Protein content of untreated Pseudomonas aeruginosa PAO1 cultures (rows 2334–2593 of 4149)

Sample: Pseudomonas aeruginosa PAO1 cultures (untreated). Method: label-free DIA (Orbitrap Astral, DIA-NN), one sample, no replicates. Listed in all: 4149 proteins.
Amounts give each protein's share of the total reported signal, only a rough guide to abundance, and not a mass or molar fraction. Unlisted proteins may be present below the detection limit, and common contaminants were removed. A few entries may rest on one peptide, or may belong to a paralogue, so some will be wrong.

2334. PA5202, Thioesterase domain-containing protein: 53 ppm
2335. PA3239, VacJ family lipoprotein: 53 ppm
2336. prmC, Release factor glutamine methyltransferase: 53 ppm
2337. pncB1, Nicotinate phosphoribosyltransferase 1: 53 ppm
2338. PA0045, Curli production assembly/transport component CsgG: 53 ppm
2339. purU2, Formyltetrahydrofolate deformylase: 52 ppm
2340. PA0343, Methyltransferase FkbM domain-containing protein: 52 ppm
2341. recD, RecBCD enzyme subunit RecD: 52 ppm
2342. xcpR, Type II secretion system protein E: 52 ppm
2343. PA2727, Protein kinase domain-containing protein: 52 ppm
2344. PA3204, Probable two-component response regulator: 52 ppm
2345. xcpY, Type II secretion system protein L: 52 ppm
2346. lysP, Lysine-specific permease: 52 ppm
2347. PA2872, CHAD domain-containing protein: 52 ppm
2348. PA3921, Probable transcriptional regulator: 52 ppm
2349. PA2176, NAD-dependent epimerase: 52 ppm
2350. ureB, Urease subunit beta: 52 ppm
2351. PA4877, Rho termination factor-like N-terminal domain-containing protein: 52 ppm
2352. xerC, Tyrosine recombinase XerC: 52 ppm
2353. PA0817, Probable ring-cleaving dioxygenase: 52 ppm
2354. PA4795, Uncharacterized protein: 52 ppm
2355. dgcP, Diguanylate cyclase DgcP: 52 ppm
2356. PA5377, Probable permease of ABC transporter: 52 ppm
2357. PA3695, Serine aminopeptidase S33 domain-containing protein: 52 ppm
2358. PA4398, histidine kinase: 52 ppm
2359. pslG, PslG: 52 ppm
2360. atuD, Citronellyl-CoA dehydrogenase involved in catabolism of citronellol: 52 ppm
2361. dctB, C4-dicarboxylate transport sensor protein DctB: 52 ppm
2362. aguR, Transcriptional regulator AguR: 52 ppm
2363. xerD, Tyrosine recombinase XerD: 52 ppm
2364. PA2327, Probable permease of ABC transporter: 52 ppm
2365. PA3778, Probable transcriptional regulator: 52 ppm
2366. fliO, Flagellar protein FliO: 52 ppm
2367. PA1029, Antitoxin Xre/MbcA/ParS-like toxin-binding domain-containing protein: 51 ppm
2368. PA3267, Phospholipid/glycerol acyltransferase domain-containing protein: 51 ppm
2369. recC, RecBCD enzyme subunit RecC: 51 ppm
2370. aroQ1, 3-dehydroquinate dehydratase 1: 51 ppm
2371. PA2201, Uncharacterized protein: 51 ppm
2372. PA5002, Uncharacterized protein: 51 ppm
2373. ispD, 2-C-methyl-D-erythritol 4-phosphate cytidylyltransferase: 51 ppm
2374. ampD, 1,6-anhydro-N-acetylmuramyl-L-alanine amidase AmpD: 51 ppm
2375. PA2799, PilZ domain-containing protein: 51 ppm
2376. PA1271, Probable tonB-dependent receptor: 51 ppm
2377. ppiC1, Peptidyl-prolyl cis-trans isomerase C: 51 ppm
2378. PA4705, Haem-binding uptake Tiki superfamily ChaN domain-containing protein: 51 ppm
2379. PA5115, Methyltransferase domain-containing protein: 51 ppm
2380. PA3402, Multidrug resistance protein MdtA-like barrel-sandwich hybrid domain-containing protein: 51 ppm
2381. PA3459, asparagine synthase (glutamine-hydrolyzing): 51 ppm
2382. PA2937, Uncharacterized protein: 51 ppm
2383. PA4579, Uncharacterized protein: 51 ppm
2384. PA0878, FAS1-like dehydratase domain-containing protein: 51 ppm
2385. PA1285, Probable transcriptional regulator: 51 ppm
2386. PA2718, Probable transcriptional regulator: 51 ppm
2387. tag, DNA-3-methyladenine glycosylase I: 51 ppm
2388. PA4368, RING-type E3 ubiquitin transferase: 51 ppm
2389. PA3304, Uncharacterized protein: 51 ppm
2390. PA2136, Transmembrane protein: 51 ppm
2391. PA0951, UPF0761 membrane protein PA0951: 51 ppm
2392. lldP, L-lactate permease: 50 ppm
2393. PA4535, DUF1780 domain-containing protein: 50 ppm
2394. PA0938, Chain-length determining protein: 50 ppm
2395. gbt, Glycine betaine transmethylase: 50 ppm
2396. cobC, Threonine-phosphate decarboxylase: 50 ppm
2397. catR, Transcriptional regulator CatR: 50 ppm
2398. PA3846, Isochorismatase-like domain-containing protein: 50 ppm
2399. PA1840, DUF1883 domain-containing protein: 50 ppm
2400. PA5546, Polyketide synthase-like methyltransferase domain-containing protein: 50 ppm
2401. ansA, L-asparaginase I: 50 ppm
2402. PA2899, Probable transcriptional regulator: 50 ppm
2403. PA5455, Glycosyltransferase: 50 ppm
2404. dnr, Transcriptional regulator Dnr: 50 ppm
2405. glpT, Glycerol-3-phosphate transporter: 50 ppm
2406. dinG, ATP-dependent DNA helicase DinG: 50 ppm
2407. PA1966, 5-carboxymethyl-2-hydroxymuconate isomerase: 50 ppm
2408. PA4651, Probable pili assembly chaperone: 50 ppm
2409. PA4347, Beta-lactamase-related domain-containing protein: 50 ppm
2410. PA4478, dTTP/UTP pyrophosphatase: 50 ppm
2411. chpC, Probable chemotaxis protein: 50 ppm
2412. ccmH, Cytochrome c-type biogenesis protein CcmH: 50 ppm
2413. PA0391, Dynamin N-terminal domain-containing protein: 50 ppm
2414. PA1051, Probable transporter: 49 ppm
2415. PA1759, Probable transcriptional regulator: 49 ppm
2416. PA3669, DUF4340 domain-containing protein: 49 ppm
2417. PA2177, histidine kinase: 49 ppm
2418. msrP, Protein-methionine-sulfoxide reductase catalytic subunit MsrP: 49 ppm
2419. PA4357, Transcriptional regulator HTH-type FeoC domain-containing protein: 49 ppm
2420. gpuA, Guanidinopropionase: 49 ppm
2421. pth, Peptidyl-tRNA hydrolase: 49 ppm
2422. PA2010, Probable transcriptional regulator: 49 ppm
2423. pirA, Ferric enterobactin receptor PirA: 49 ppm
2424. spuH, Putrescine transport system permease protein PotI: 49 ppm
2425. PA1490, Probable transcriptional regulator: 49 ppm
2426. PA0478, Probable N-acetyltransferase: 49 ppm
2427. PA3087, Calcineurin-like phosphoesterase domain-containing protein: 49 ppm
2428. PA2829, Uncharacterized protein: 49 ppm
2429. PA4375, Probable Resistance-Nodulation-Cell Division (RND) efflux transporter: 49 ppm
2430. phzC, Phospho-2-dehydro-3-deoxyheptonate aldolase: 49 ppm
2431. PA2607, Sulfurtransferase complex subunit TusB: 49 ppm
2432. phaC2, Poly(3-hydroxyalkanoic acid) synthase 2: 48 ppm
2433. PA1193, DNA-3-methyladenine glycosylase I: 48 ppm
2434. PA4684, Uncharacterized protein: 48 ppm
2435. PA4321, DUF4350 domain-containing protein: 48 ppm
2436. PA3693, Macro domain-containing protein PA3693: 48 ppm
2437. PA4128, HpcH/HpaI aldolase/citrate lyase domain-containing protein: 48 ppm
2438. PA0948, DUF2069 domain-containing protein: 48 ppm
2439. foxR, Anti-sigma factor FoxR: 48 ppm
2440. ssuD, Alkanesulfonate monooxygenase: 48 ppm
2441. PA2449, HTH-type transcriptional regulatory protein TyrR: 48 ppm
2442. PA1335, Probable two-component response regulator: 48 ppm
2443. PA1059, Na+/H+ antiporter subunit G: 48 ppm
2444. eutC, Ethanolamine ammonia-lyase small subunit: 48 ppm
2445. popD, Translocator outer membrane protein PopD: 48 ppm
2446. clsA, Cardiolipin synthase A: 48 ppm
2447. PA4781, Cyclic di-GMP phosphodiesterase PA4781: 48 ppm
2448. PA4828, DUF2214 family protein: 48 ppm
2449. PA4323, DUF58 domain-containing protein: 48 ppm
2450. recG, ATP-dependent DNA helicase RecG: 48 ppm
2451. PA1258, Probable permease of ABC transporter: 48 ppm
2452. PA4326, Lipoprotein: 48 ppm
2453. PA4184, Probable transcriptional regulator: 47 ppm
2454. PA3994, Probable epoxide hydrolase: 47 ppm
2455. PA4796, Glycine cleavage system protein H: 47 ppm
2456. PA0233, Probable transcriptional regulator: 47 ppm
2457. dtd, D-aminoacyl-tRNA deacylase: 47 ppm
2458. PA4435, Probable acyl-CoA dehydrogenase: 47 ppm
2459. lpxH, UDP-2,3-diacylglucosamine hydrolase: 47 ppm
2460. PA4620, 2Fe-2S ferredoxin-type domain-containing protein: 47 ppm
2461. PA1728, Regulator of ribonuclease activity B domain-containing protein: 47 ppm
2462. PA3372, Metallo-beta-lactamase domain-containing protein: 47 ppm
2463. PA4899, Probable aldehyde dehydrogenase: 47 ppm
2464. PA5401, Electron transfer flavoprotein alpha/beta-subunit N-terminal domain-containing protein: 47 ppm
2465. rlmN, Dual-specificity RNA methyltransferase RlmN: 47 ppm
2466. PA2366, Uricase PuuD: 47 ppm
2467. cmoB, tRNA U34 carboxymethyltransferase: 47 ppm
2468. PA3698, Lipoprotein: 47 ppm
2469. mdcC, Malonate decarboxylase acyl carrier protein: 47 ppm
2470. hpcD, 5-carboxymethyl-2-hydroxymuconate isomerase: 47 ppm
2471. folB, 7,8-dihydroneopterin aldolase: 47 ppm
2472. PA0483, Probable acetyltransferase: 47 ppm
2473. desT, DesT: 47 ppm
2474. PA1132, Uncharacterized protein: 46 ppm
2475. erpA, Iron-sulfur cluster insertion protein ErpA: 46 ppm
2476. PA3317, Outer membrane lipoprotein: 46 ppm
2477. PA3765, DUF2239 family protein: 46 ppm
2478. PA2958, Aminotransferase class V domain-containing protein: 46 ppm
2479. xcpX, Type II secretion system protein K: 46 ppm
2480. PA0117, Probable short chain dehydrogenase: 46 ppm
2481. PA3967, Globin domain-containing protein: 46 ppm
2482. PA3322, HTH merR-type domain-containing protein: 46 ppm
2483. glsA, Glutaminase: 46 ppm
2484. desA, Delta-9 fatty acid desaturase, DesA: 46 ppm
2485. waaP, Lipopolysaccharide core heptose(I) kinase WaaP: 46 ppm
2486. nudC, NAD-capped RNA hydrolase NudC: 46 ppm
2487. bioF, 8-amino-7-oxononanoate synthase: 46 ppm
2488. ampDh3, N-acetylmuramoyl-L-alanine amidase: 46 ppm
2489. PA1110, Dual-specificity RNA pseudouridine synthase RluF: 46 ppm
2490. holC, DNA polymerase III subunit chi: 46 ppm
2491. glpK1, Glycerol kinase 1: 46 ppm
2492. fecA, Fe(III) dicitrate transport protein FecA: 46 ppm
2493. PA1417, Probable decarboxylase: 45 ppm
2494. hpcG, 2-oxo-hept-3-ene-1,7-dioate hydratase: 45 ppm
2495. PA3649, Putative zinc metalloprotease PA3649: 45 ppm
2496. mltG, Endolytic murein transglycosylase: 45 ppm
2497. PA2577, Probable transcriptional regulator: 45 ppm
2498. fha1, Fha1: 45 ppm
2499. tusD, Sulfurtransferase TusD homolog: 45 ppm
2500. pqqC, Pyrroloquinoline-quinone synthase: 45 ppm
2501. gltD, Glutamate synthase small chain: 45 ppm
2502. PA0052, Cupin domain-containing protein: 45 ppm
2503. dnaQ, DNA polymerase III subunit epsilon: 45 ppm
2504. antC, Anthranilate dioxygenase reductase: 45 ppm
2505. gbuR, GbuR: 45 ppm
2506. rsmC, Ribosomal RNA small subunit methyltransferase C: 45 ppm
2507. PA0061, Lipoprotein: 45 ppm
2508. pitA, L-methionine sulfoximine/L-methionine sulfone acetyltransferase: 45 ppm
2509. PA0479, Probable transcriptional regulator: 45 ppm
2510. PA0840, Probable oxidoreductase: 45 ppm
2511. PA3793, DUF5629 domain-containing protein: 45 ppm
2512. wbpX, Glycosyltransferase WbpX: 45 ppm
2513. PA1182, Probable transcriptional regulator: 45 ppm
2514. rlmD, 23S rRNA (uracil(1939)-C(5))-methyltransferase RlmD: 45 ppm
2515. PA2858, ABC3 transporter permease C-terminal domain-containing protein: 45 ppm
2516. PA3086, Rhomboid family intramembrane serine protease: 45 ppm
2517. PA4918, nicotinamidase: 45 ppm
2518. copR, Two-component response regulator, CopR: 45 ppm
2519. PA2525, Probable outer membrane protein: 45 ppm
2520. PA3034, Probable transcriptional regulator: 45 ppm
2521. PA2802, Probable transcriptional regulator: 44 ppm
2522. PA3340, FimV N-terminal domain-containing protein: 44 ppm
2523. PA3057, DNA-binding protein: 44 ppm
2524. dgcB, DgcB, Dimethylglycine catabolism: 44 ppm
2525. ampG, AmpG: 44 ppm
2526. PA4621, Probable oxidoreductase: 44 ppm
2527. PA0159, Probable transcriptional regulator: 44 ppm
2528. fruK, Phosphofructokinase: 44 ppm
2529. PA3995, Probable transcriptional regulator: 44 ppm
2530. ogt, Methylated-DNA--protein-cysteine methyltransferase: 44 ppm
2531. PA1484, Probable transcriptional regulator: 44 ppm
2532. PA2299, Probable transcriptional regulator: 44 ppm
2533. PA1142, Probable transcriptional regulator: 44 ppm
2534. PA4619, Probable c-type cytochrome: 44 ppm
2535. fliF, Flagellar M-ring protein: 44 ppm
2536. recN, DNA repair protein RecN: 44 ppm
2537. PA1126, DUF4234 domain-containing protein: 44 ppm
2538. PA0554, C-type lysozyme inhibitor domain-containing protein: 44 ppm
2539. PA0308, Serine aminopeptidase S33 domain-containing protein: 44 ppm
2540. arnA, Bifunctional polymyxin resistance protein ArnA: 44 ppm
2541. PA1639, DUF4893 domain-containing protein: 44 ppm
2542. ohr, Organic hydroperoxide resistance protein: 44 ppm
2543. PA0599, DUF3530 family protein: 44 ppm
2544. pcaF, Beta-ketoadipyl-CoA thiolase: 44 ppm
2545. PA2196, Probable transcriptional regulator: 44 ppm
2546. PA3961, Probable ATP-dependent helicase: 44 ppm
2547. cysW, Sulfate transport system permease protein CysW: 44 ppm
2548. PA0578, GatB/YqeY domain-containing protein: 44 ppm
2549. PA5519, HotDog ACOT-type domain-containing protein: 44 ppm
2550. PA5362, HlyC/CorC family transporter: 44 ppm
2551. PA3321, Probable transcriptional regulator: 44 ppm
2552. PA5236, Probable aromatic hydrocarbon reductase: 43 ppm
2553. PA2483, Luciferase-like monooxygenase: 43 ppm
2554. atuR, Repressor of atu genes: 43 ppm
2555. PA0080, Type VI secretion system lipoprotein TssJ: 43 ppm
2556. wspD, Chemotaxis protein CheW: 43 ppm
2557. pcaB, 3-carboxy-cis,cis-muconate cycloisomerase: 43 ppm
2558. PA1305, Uncharacterized protein: 43 ppm
2559. PA1500, Probable oxidoreductase: 43 ppm
2560. PA5502, Lipoprotein: 43 ppm
2561. PA1058, K+/H+ antiporter subunit F: 43 ppm
2562. rimI, [Ribosomal protein bS18]-alanine N-acetyltransferase: 43 ppm
2563. glcE, Glycolate oxidase subunit GlcE: 43 ppm
2564. PA1157, Probable two-component response regulator: 43 ppm
2565. PA4929, GGDEF domain-containing protein: 43 ppm
2566. cti, Cis/trans isomerase: 43 ppm
2567. PA3206, histidine kinase: 43 ppm
2568. PA3844, GST N-terminal domain-containing protein: 43 ppm
2569. PA2117, ATPase: 43 ppm
2570. rlmH, Ribosomal RNA large subunit methyltransferase H: 43 ppm
2571. tatC, Sec-independent protein translocase protein TatC: 43 ppm
2572. sbcD, Nuclease SbcCD subunit D: 43 ppm
2573. PA3952, DUF2076 domain-containing protein: 43 ppm
2574. thiI, tRNA sulfurtransferase: 43 ppm
2575. cmoM, tRNA 5-carboxymethoxyuridine methyltransferase: 42 ppm
2576. PA5074, Probable ATP-binding component of ABC transporter: 42 ppm
2577. fabH, Beta-ketoacyl-[acyl-carrier-protein] synthase III: 42 ppm
2578. PA3196, Uncharacterized protein: 42 ppm
2579. allA, Ureidoglycolate lyase: 42 ppm
2580. aruH, Arginine--pyruvate transaminase AruH: 42 ppm
2581. PA1926, YcaO domain-containing protein: 42 ppm
2582. PA2179, Methyltransferase small domain-containing protein: 42 ppm
2583. PA0118, 2-hydroxychromene-2-carboxylate isomerase: 42 ppm
2584. PA3979, DUF1820 family protein: 42 ppm
2585. PA0060, DUF1161 domain-containing protein: 42 ppm
2586. PA4906, Probable transcriptional regulator: 42 ppm
2587. PA1646, Probable chemotaxis transducer: 42 ppm
2588. PA0507, 3-methylmercaptopropionyl-CoA dehydrogenase: 42 ppm
2589. PA1611, Sensory/regulatory protein RpfC: 42 ppm
2590. PA4063, DUF2796 domain-containing protein: 42 ppm
2591. prtR, HTH-type transcriptional regulator PrtR: 42 ppm
2592. PA4046, MFS transporter: 42 ppm
2593. pstC, Membrane protein component of ABC phosphate transporter: 42 ppm